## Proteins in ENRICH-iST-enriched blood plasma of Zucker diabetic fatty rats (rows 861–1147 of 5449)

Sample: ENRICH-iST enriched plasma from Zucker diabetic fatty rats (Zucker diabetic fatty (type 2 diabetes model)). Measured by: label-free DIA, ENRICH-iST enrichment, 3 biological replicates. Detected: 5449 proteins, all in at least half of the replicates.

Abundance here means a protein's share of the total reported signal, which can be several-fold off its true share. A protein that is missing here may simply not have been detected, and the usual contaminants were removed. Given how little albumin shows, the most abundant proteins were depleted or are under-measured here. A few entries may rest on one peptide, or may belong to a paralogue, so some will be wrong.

rank,symbol,description,share (ppm),seen_in
861,Bcat2,"Branched-chain-amino-acid aminotransferase, mitochondrial",79,3/3
862,Arhgef12,Rho guanine nucleotide exchange factor 12,79,3/3
863,C2h1orf162,Similar to human chromosome 1 open reading frame 162,79,3/3
864,Atp5pb,"ATP synthase peripheral stalk subunit b, mitochondrial",79,3/3
865,Ptpn12,Tyrosine-protein phosphatase non-receptor type 12,79,3/3
866,Lcp1,Lymphocyte cytosolic protein 1,79,3/3
867,Stx12,Syntaxin-12,79,3/3
868,Rap1a,Ras-related protein Rap-1A,79,3/3
869,Casc3,Protein CASC3,79,3/3
870,Acadl,"Long-chain specific acyl-CoA dehydrogenase, mitochondrial",79,3/3
871,Ddost,Dolichyl-diphosphooligosaccharide--protein glycosyltransferase 48 kDa subunit,79,3/3
872,Cc2d1a,Coiled-coil and C2 domain-containing protein 1A,79,3/3
873,Alox12,Polyunsaturated fatty acid lipoxygenase ALOX12,78,3/3
874,Gpd2,"Glycerol-3-phosphate dehydrogenase, mitochondrial",78,3/3
875,Ctsa,Carboxypeptidase,78,3/3
876,Atl3,Atlastin-3,78,3/3
877,Nsf,Vesicle-fusing ATPase,78,3/3
878,Oxr1,Oxidation resistance protein 1,78,3/3
879,Sars1,"Serine--tRNA ligase, cytoplasmic",78,3/3
880,Tubb3,Tubulin beta-3 chain,78,3/3
881,Cisd2,CDGSH iron-sulfur domain-containing protein 2,77,3/3
882,Lap3,Cytosol aminopeptidase,77,3/3
883,Serbp1,SERPINE1 mRNA-binding protein 1,77,3/3
884,Micall1,MICAL-like protein 1,77,3/3
885,Cep170,Centrosomal protein 170,77,3/3
886,Cbr1,Carbonyl reductase [NADPH] 1,77,3/3
887,Got2,"Aspartate aminotransferase, mitochondrial",77,3/3
888,Arpc3,Actin-related protein 2/3 complex subunit 3,77,3/3
889,Stmn1,Stathmin,77,3/3
890,Tgfbr3,Transforming growth factor beta receptor type 3,77,3/3
891,Gba,Glucosylceramidase,77,3/3
892,Rtca,RNA 3'-terminal-phosphate cyclase (ATP),77,3/3
893,Cnp,"2',3'-cyclic-nucleotide 3'-phosphodiesterase",76,3/3
894,Sh3bgrl3,SH3 domain-binding glutamic acid-rich-like protein 3,76,3/3
895,Gp1bb,Platelet glycoprotein Ib beta chain,76,3/3
896,Arpc2,Actin-related protein 2/3 complex subunit 2,75,3/3
897,Arhgef2,Rho guanine nucleotide exchange factor 2,75,3/3
898,Stxbp5,Syntaxin-binding protein 5,75,3/3
899,Vcp,Transitional endoplasmic reticulum ATPase,75,3/3
900,Fkbp5,peptidylprolyl isomerase,75,3/3
901,Tbxas1,Thromboxane-A synthase,75,3/3
902,Proser2,Proline and serine rich 2,75,3/3
903,Cct8,T-complex protein 1 subunit theta,75,3/3
904,Nipsnap3a,Nipsnap homolog 3B,75,3/3
905,Rtraf,"RNA transcription, translation and transport factor protein",74,3/3
906,Uba1,Ubiquitin-like modifier-activating enzyme 1,74,3/3
907,Phgdh,D-3-phosphoglycerate dehydrogenase,74,3/3
908,Matk,Megakaryocyte-associated tyrosine-protein kinase,74,3/3
909,Jpt1,Jupiter microtubule associated homolog 1,74,3/3
910,Tmed7,Transmembrane emp24 domain-containing protein 7,74,3/3
911,Prps2,Ribose-phosphate pyrophosphokinase 2,74,3/3
912,Panx1,Pannexin-1,74,3/3
913,Gbp2,Guanylate-binding protein 2,74,3/3
914,Cyb5r3,NADH-cytochrome b5 reductase 3,74,3/3
915,Uqcrfs1,"Cytochrome b-c1 complex subunit Rieske, mitochondrial",74,3/3
916,Eif3a,Eukaryotic translation initiation factor 3 subunit A,74,3/3
917,Sdha,"Succinate dehydrogenase [ubiquinone] flavoprotein subunit, mitochondrial",74,3/3
918,Uqcrc2,"Cytochrome b-c1 complex subunit 2, mitochondrial",74,3/3
919,Mycbp,Myc binding protein,74,3/3
920,Pycard,PYD and CARD domain containing,74,3/3
921,Ctsz,Cathepsin Z,74,3/3
922,AC109901.2,Ig-like domain-containing protein,73,3/3
923,ENSRNOG00000063549,Ig-like domain-containing protein,73,3/3
924,Erp44,Endoplasmic reticulum protein 44,73,3/3
925,Fyco1,FYVE and coiled-coil domain autophagy adaptor 1,72,3/3
926,Rps28,Small ribosomal subunit protein eS28,72,3/3
927,Has1,Hyaluronan synthase 1,72,3/3
928,ENSRNOG00000065855,Ig-like domain-containing protein,72,3/3
929,Hsd17b4,Peroxisomal multifunctional enzyme type 2,72,3/3
930,Acads,"Short-chain specific acyl-CoA dehydrogenase, mitochondrial",72,3/3
931,Acadvl,"Very long-chain specific acyl-CoA dehydrogenase, mitochondrial",72,3/3
932,ENSRNOG00000070192,Ig-like domain-containing protein,72,3/3
933,Mfsd6,Major facilitator superfamily domain containing 6,72,3/3
934,F11r,Junctional adhesion molecule A,71,3/3
935,Ctps1,CTP synthase,71,3/3
936,Idh2,"Isocitrate dehydrogenase [NADP], mitochondrial",71,3/3
937,Pdia5,Protein disulfide-isomerase A5,71,3/3
938,Mpst,3-mercaptopyruvate sulfurtransferase,71,3/3
939,Chchd3,Coiled-coil-helix-coiled-coil-helix domain containing 3,71,3/3
940,Purb,Transcriptional regulator protein Pur-beta,71,3/3
941,Adprh,ADP-ribosylhydrolase ARH1,71,3/3
942,Slc9a9,Sodium/hydrogen exchanger 9,71,3/3
943,Bola2,"BolA family member 2, pseudogene 1",71,3/3
944,Pdap1,28 kDa heat- and acid-stable phosphoprotein,71,3/3
945,Pgam1,Phosphoglycerate mutase 1,71,3/3
946,Cct5,T-complex protein 1 subunit epsilon,70,3/3
947,Aifm1,"Apoptosis-inducing factor 1, mitochondrial",70,3/3
948,Wasf2,Wiskott-Aldrich syndrome protein family member,70,3/3
949,ENSRNOG00000066203,Ig-like domain-containing protein,70,3/3
950,Minpp1,Multiple inositol polyphosphate phosphatase 1,70,3/3
951,Rab5c,"RAB5C, member RAS oncogene family",70,3/3
952,Alox5ap,Arachidonate 5-lipoxygenase-activating protein,70,3/3
953,Twf2,Twinfilin actin-binding protein 2,70,3/3
954,Tpd52l1,TPD52 like 1,70,3/3
955,Scamp2,Secretory carrier-associated membrane protein,70,3/3
956,Glrx3,Glutaredoxin-3,70,3/3
957,Crip1,Cysteine-rich protein 1,70,3/3
958,Mthfd1,"C-1-tetrahydrofolate synthase, cytoplasmic",70,3/3
959,Eml2,Echinoderm microtubule-associated protein-like 2,70,3/3
960,Stk26,Protein kinase domain-containing protein,70,3/3
961,Plxna4,Plexin A4,69,3/3
962,ENSRNOG00000064582,Ig-like domain-containing protein,69,2/3
963,Eif4e,Eukaryotic translation initiation factor 4E,69,3/3
964,Gng11,Guanine nucleotide-binding protein G(I)/G(S)/G(O) subunit gamma-11,69,3/3
965,Actbl2,"Actin, beta-like 2",69,3/3
966,Pxdn,Peroxidasin,69,3/3
967,Rab18,Ras-related protein Rab-18,69,3/3
968,Mogs,Mannosyl-oligosaccharide glucosidase,68,3/3
969,Aldob,Fructose-bisphosphate aldolase B,68,3/3
970,Kcnj5,G protein-activated inward rectifier potassium channel 4,68,3/3
971,Ranbp1,RAN binding protein 1,68,3/3
972,Necap2,Adaptin ear-binding coat-associated protein 2,68,3/3
973,Proz,"Protein Z, vitamin K-dependent plasma glycoprotein",68,3/3
974,Mrpl12,Mitochondrial ribosomal protein L12,68,3/3
975,Gstp1,Glutathione S-transferase P,68,3/3
976,Scamp1,Secretory carrier-associated membrane protein 1,68,3/3
977,Enpp2,Autotaxin,68,3/3
978,Tomm34,Mitochondrial import receptor subunit TOM34,68,3/3
979,Nmral1,NmrA-like family domain-containing protein 1,67,3/3
980,Tpi1,Triosephosphate isomerase,67,3/3
981,Rpl12,Large ribosomal subunit protein uL11,67,3/3
982,Cgref1,Cell growth regulator with EF hand domain protein 1,67,3/3
983,Tcp1,T-complex protein 1 subunit alpha,67,3/3
984,Cd55,CD55 molecule (Cromer blood group),67,3/3
985,Lrrc32,Leucine rich repeat containing 32,67,3/3
986,AABR07044383.1,Ig-like domain-containing protein,67,3/3
987,RT1-A1,"RT1 class Ia, locus A1",66,3/3
988,Zwint,Outer kinetochore KNL1 complex subunit ZWINT,66,3/3
989,Tradd,Tumor necrosis factor receptor type 1-associated DEATH domain protein,66,3/3
990,Abhd16a,Phosphatidylserine lipase ABHD16A,66,3/3
991,Tsku,Tsukushi,66,3/3
992,Spcs3,Signal peptidase complex subunit 3,66,3/3
993,Apmap,Adipocyte plasma membrane-associated protein,66,3/3
994,Sec14l2,SEC14-like protein 2,66,3/3
995,Ppp1r7,Protein phosphatase 1 regulatory subunit 7,66,3/3
996,Nbeal2,Neurobeachin-like 2,66,3/3
997,Stk3,Serine/threonine-protein kinase 3,66,3/3
998,Hibadh,"3-hydroxyisobutyrate dehydrogenase, mitochondrial",65,3/3
999,Ufc1,Ubiquitin-fold modifier-conjugating enzyme 1,65,3/3
1000,Strip1,Striatin interacting protein 1,65,3/3
1001,Spcs2,Signal peptidase complex subunit 2,65,3/3
1002,Ctbp1,C-terminal-binding protein 1,65,3/3
1003,Acsl1,Long-chain-fatty-acid--CoA ligase 1,65,3/3
1004,Tmcc2,Transmembrane and coiled-coil domain family 2,65,3/3
1005,Cirbp,Cold-inducible RNA-binding protein,65,3/3
1006,Cst6,Cystatin E/M,65,3/3
1007,Ufm1,Ubiquitin-fold modifier 1,65,3/3
1008,Nucb2,Nucleobindin-2,65,3/3
1009,Gstm1,Glutathione S-transferase Mu 1,65,3/3
1010,Acaa1a,"3-ketoacyl-CoA thiolase A, peroxisomal",64,3/3
1011,Pla2g7,Phospholipase A2 group VII,64,3/3
1012,Dctn2,Dynactin subunit 2,64,3/3
1013,Mrps36,Mitochondrial ribosomal protein S36,64,3/3
1014,Rpsa,Small ribosomal subunit protein uS2,64,3/3
1015,Npl,N-acetylneuraminate lyase,64,3/3
1016,LOC100365438,Ig-like domain-containing protein,64,3/3
1017,Prdx6,Peroxiredoxin-6,64,3/3
1018,Mtpn,Myotrophin,64,3/3
1019,Icam2,Intercellular adhesion molecule 2,64,3/3
1020,Ccdc124,Coiled-coil domain containing 124,64,3/3
1021,Arfgap1,ADP-ribosylation factor GTPase-activating protein 1,63,3/3
1022,Exoc4,Exocyst complex component 4,63,3/3
1023,Cdh1,Cadherin-1,63,3/3
1024,Acot2,"Acyl-coenzyme A thioesterase 2, mitochondrial",63,3/3
1025,Rpl18a,Large ribosomal subunit protein eL20,63,3/3
1026,Cct3,T-complex protein 1 subunit gamma,63,3/3
1027,Sucla2,Succinate--CoA ligase,63,3/3
1028,RGD1561722,Ig-like domain-containing protein,63,3/3
1029,Naxe,NAD(P)H-hydrate epimerase,63,3/3
1030,Plxdc2,Plexin domain containing 2,62,3/3
1031,Slc25a13,"Electrogenic aspartate/glutamate antiporter SLC25A13, mitochondrial",62,3/3
1032,Xdh,Xanthine dehydrogenase/oxidase,62,3/3
1033,Mvp,Major vault protein,62,3/3
1034,Dync1h1,Cytoplasmic dynein 1 heavy chain 1,62,3/3
1035,Vma21,Vacuolar ATPase assembly integral membrane protein VMA21,62,3/3
1036,Ppid,Peptidyl-prolyl cis-trans isomerase D,62,3/3
1037,Cib1,Calcium and integrin-binding protein 1,62,3/3
1038,Inhbe,Inhibin beta E chain,62,3/3
1039,Atp8a1,Phospholipid-transporting ATPase,61,3/3
1040,She,Src homology 2 domain containing E,61,3/3
1041,Chmp1a,Charged multivesicular body protein 1A,61,3/3
1042,Got1,"Aspartate aminotransferase, cytoplasmic",61,3/3
1043,Pdha1,"Pyruvate dehydrogenase E1 component subunit alpha, somatic form, mitochondrial",61,3/3
1044,Arf4,ADP-ribosylation factor 4,61,3/3
1045,Golim4,Golgi integral membrane protein 4,61,3/3
1046,LOC100362738,Pyruvate kinase,61,3/3
1047,Lman1,Protein ERGIC-53,61,3/3
1048,Pgrmc2,Membrane-associated progesterone receptor component 2,60,3/3
1049,Prap1,Proline-rich acidic protein 1,60,3/3
1050,Tomm70,Mitochondrial import receptor subunit TOM70,60,3/3
1051,Eif2a,Eukaryotic translation initiation factor 2A,60,3/3
1052,Lonp2,"Lon protease homolog 2, peroxisomal",60,3/3
1053,Dnaja4,"DnaJ (Hsp40) homolog, subfamily A, member 4",60,3/3
1054,Ptpa,Serine/threonine-protein phosphatase 2A activator,60,3/3
1055,Atp1b3,Sodium/potassium-transporting ATPase subunit beta-3,60,3/3
1056,Pdcd6,Programmed cell death protein 6,60,3/3
1057,Grb2,Growth factor receptor-bound protein 2,60,3/3
1058,Reps1,RALBP1 associated Eps domain containing 1,60,3/3
1059,Cdh5,Cadherin 5,60,3/3
1060,Lancl1,Glutathione S-transferase LANCL1,60,3/3
1061,Mbp,Myelin basic protein,60,3/3
1062,Ctsl,Procathepsin L,60,3/3
1063,Tbcc,Tubulin folding cofactor C,60,3/3
1064,Tacc1,"Transforming, acidic coiled-coil containing protein 1",59,3/3
1065,B3gnt2,Hexosyltransferase,59,3/3
1066,Ccdc80,Coiled-coil domain-containing protein 80,59,3/3
1067,Cd1d,Antigen-presenting glycoprotein CD1d,59,3/3
1068,Agps,"Alkyldihydroxyacetonephosphate synthase, peroxisomal",59,3/3
1069,Eif2s2,Eukaryotic translation initiation factor 2 subunit beta,59,3/3
1070,Acsl5,Long-chain-fatty-acid--CoA ligase 5,59,3/3
1071,Spata5,Spermatogenesis associated 5,59,3/3
1072,Bpifa2,BPI fold-containing family A member 2,59,3/3
1073,Msln,Mesothelin,59,3/3
1074,Ddx1,ATP-dependent RNA helicase DDX1,59,3/3
1075,Srprb,Signal recognition particle receptor subunit beta,59,3/3
1076,Pycr3,Pyrroline-5-carboxylate reductase 3,59,3/3
1077,Slit1,Slit homolog 1 protein,59,3/3
1078,Slc9a1,Sodium/hydrogen exchanger 1,59,3/3
1079,Slc7a5,Large neutral amino acids transporter small subunit 1,59,3/3
1080,Ndufa2,NADH dehydrogenase [ubiquinone] 1 alpha subcomplex subunit 2,58,3/3
1081,Lamtor1,Ragulator complex protein LAMTOR1,58,3/3
1082,Usp5,Ubiquitin carboxyl-terminal hydrolase,58,3/3
1083,Emc10,ER membrane protein complex subunit 10,58,3/3
1084,Pgd,"6-phosphogluconate dehydrogenase, decarboxylating",58,3/3
1085,Trank1,Tetratricopeptide repeat and ankyrin repeat containing 1,58,3/3
1086,Sod1,Superoxide dismutase [Cu-Zn],58,3/3
1087,Rps6ka3,Ribosomal protein S6 kinase,58,3/3
1088,Vamp3,Vesicle-associated membrane protein 3,58,3/3
1089,Iqgap2,IQ motif containing GTPase activating protein 2,58,3/3
1090,Scarb2,Lysosome membrane protein 2,57,3/3
1091,Dcun1d1,DCN1-like protein,57,3/3
1092,Gcsam,"Germinal center-associated, signaling and motility",57,3/3
1093,Ppbp,Pro-platelet basic protein,57,3/3
1094,Slc18a2,Synaptic vesicular amine transporter,57,3/3
1095,Arhgef1,Rho guanine nucleotide exchange factor 1,57,3/3
1096,Ktn1,Kinectin 1,57,3/3
1097,Atp5f1e,"ATP synthase F(1) complex subunit epsilon, mitochondrial",57,3/3
1098,Eif2s3y,"Eukaryotic translation initiation factor 2 subunit 3, Y-linked",57,3/3
1099,St13,Hsc70-interacting protein,57,3/3
1100,Chga,Chromogranin-A,57,3/3
1101,Mff,Mitochondrial fission factor,57,3/3
1102,Tap1,Antigen peptide transporter 1,57,3/3
1103,Gpd1l1,Glycerol-3-phosphate dehydrogenase,57,3/3
1104,LOC100360761,Ig-like domain-containing protein,56,3/3
1105,Comt,Catechol O-methyltransferase,56,3/3
1106,Prkcsh,Protein kinase C substrate 80K-H,56,3/3
1107,Ech1,"Delta(3,5)-Delta(2,4)-dienoyl-CoA isomerase, mitochondrial",56,3/3
1108,Srp68,Signal recognition particle subunit SRP68,56,3/3
1109,Rpn2,Dolichyl-diphosphooligosaccharide--protein glycosyltransferase subunit 2,56,3/3
1110,Flii,"FLII, actin remodeling protein",56,3/3
1111,Shmt2,Serine hydroxymethyltransferase,56,3/3
1112,Plcg2,"1-phosphatidylinositol 4,5-bisphosphate phosphodiesterase gamma-2",56,3/3
1113,Cyb5r4,Cytochrome b5 reductase 4,56,3/3
1114,Rnh1,Ribonuclease inhibitor,56,3/3
1115,Cnst,"Consortin, connexin sorting protein",56,3/3
1116,Ube2d1,Ubiquitin-conjugating enzyme E2 D1,56,3/3
1117,Myo1e,Unconventional myosin-Ie,56,3/3
1118,Colec10,Collectin subfamily member 10,55,3/3
1119,Armc10,Armadillo repeat-containing protein 10,55,3/3
1120,Myo9b,Unconventional myosin-IXb,55,3/3
1121,Ndufb5,"NADH dehydrogenase [ubiquinone] 1 beta subcomplex subunit 5, mitochondrial",55,3/3
1122,Nomo1,Nodal modulator 1,55,3/3
1123,Cyb5b,Cytochrome b5 type B,55,3/3
1124,Mmp8,Neutrophil collagenase,55,3/3
1125,Septin9,Septin-9,55,3/3
1126,Sec22b,Vesicle-trafficking protein SEC22b,55,3/3
1127,Cyc1,Cytochrome c-1,55,3/3
1128,Ube2d2b,Ubiquitin-conjugating enzyme E2 D2B,55,3/3
1129,Fxr1,RNA-binding protein FXR1,55,3/3
1130,Dag1,Dystroglycan 1,55,3/3
1131,Mark2,Serine/threonine-protein kinase MARK2,55,3/3
1132,Prkcd,Protein kinase C delta type,55,3/3
1133,Arfgap2,ADP-ribosylation factor GTPase-activating protein 2,55,3/3
1134,Atrn,Attractin,55,3/3
1135,Slc38a10,Solute carrier family 38 member 10,55,3/3
1136,Dnm3,Dynamin-3,55,3/3
1137,Pef1,Peflin,55,3/3
1138,Pon3,Serum paraoxonase/lactonase 3,55,3/3
1139,Snx15,Sorting nexin-15,55,3/3
1140,Rtcb,RNA-splicing ligase RtcB homolog,55,3/3
1141,Tbc1d10b,"TBC1 domain family, member 10b",54,3/3
1142,Rars1,"Arginine--tRNA ligase, cytoplasmic",54,3/3
1143,Cd38,ADP-ribosyl cyclase/cyclic ADP-ribose hydrolase 1,54,3/3
1144,Septin4,Septin-4,54,3/3
1145,Timp2,Metalloproteinase inhibitor 2,54,3/3
1146,Fabp5,Fatty acid-binding protein 5,54,3/3
1147,Fcrl1,Fc receptor-like 1,54,3/3